# E1B9B3 – Bcl-2-like protein 10 in Bos taurus

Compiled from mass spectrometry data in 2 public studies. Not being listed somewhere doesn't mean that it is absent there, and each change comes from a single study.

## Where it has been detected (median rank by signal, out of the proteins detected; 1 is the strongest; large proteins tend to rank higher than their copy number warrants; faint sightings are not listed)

• 8-12 cell embryo; rank 670 of 1600 (1 study)
• embryo; rank 700 of 1700 (1 study)
• 4-6 cell embryo; rank 710 of 1600 (1 study)

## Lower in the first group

• blastocyst vs 8-12 cell stage — pools of 4 in vivo-developed embryos from Holstein donor cows — 5.8-fold (n=4)